**Homo sapiens CCNQ – Cyclin-Q**

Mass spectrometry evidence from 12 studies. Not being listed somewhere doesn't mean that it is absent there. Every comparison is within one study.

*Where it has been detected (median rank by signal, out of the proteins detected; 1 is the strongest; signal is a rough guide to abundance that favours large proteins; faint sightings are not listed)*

• IMR-90 cells; rank 1700 of 7500 (1 study)
• MIA PaCa-2 cells; rank 4200 of 8600 (1 study)
• CD4+ T cells; rank 4800 of 7700 (1 study)
• HCT116 cells; rank 5500 of 8300 (1 study)

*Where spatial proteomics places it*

• nucleus; NCI-H2009 cells, HEK293 cells
• nucleus/chromatin; U2OS cells

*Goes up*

• human IMR90 lung fibroblasts; 8 uM Bortezomib (4 h) vs untreated, proliferative cells: 1.5x (n=4)
• human IMR90 lung fibroblasts; 8 uM Bortezomib (4 h) vs untreated, senescent cells: 1.6x (n=4)
• H9 human embryonic stem cells differentiating into induced neurons by NGN2 induction; day 1 vs day 0 of neuronal differentiation: 1.6x (n=2)
• H9 human embryonic stem cells differentiating into induced neurons by NGN2 induction; day 6 vs day 0 of neuronal differentiation: 1.3x (n=2)
• H9 human embryonic stem cells differentiating into induced neurons by NGN2 induction; day 12 vs day 0 of neuronal differentiation: 1.3x (n=2)

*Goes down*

• proliferative early-passage human IMR90 lung fibroblasts; Inflachromene (5 days) vs untreated: 1.6x (n=3)
• proliferative early-passage human IMR90 lung fibroblasts; serum starvation (0.01% FBS, 1 day) vs complete medium: 1.6x (n=3)
• human PaTu-8902 pancreatic cancer cells; 5 uM brequinar (7 days) vs DMSO: 1.4x (n=3)
• human SH-SY5Y neuroblastoma cells; differentiation for 10 days vs undifferentiated, wild type: 1.5x (n=3)

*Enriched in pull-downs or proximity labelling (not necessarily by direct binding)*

• BioID streptavidin pull-downs of BirA*-ARGLU1 from human Flp-In T-REx 293 cells vs streptavidin pull-downs of BirA* control from human Flp-In T-REx 293 cells; BirA*-ARGLU1 pull-down vs BirA* alone, both vehicle-treated: quantified only in ARGLU1 vehicle (n=2)

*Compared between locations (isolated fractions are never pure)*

• human neural stem cells; nucleus vs cytosol: quantified only in nucleus (n=4)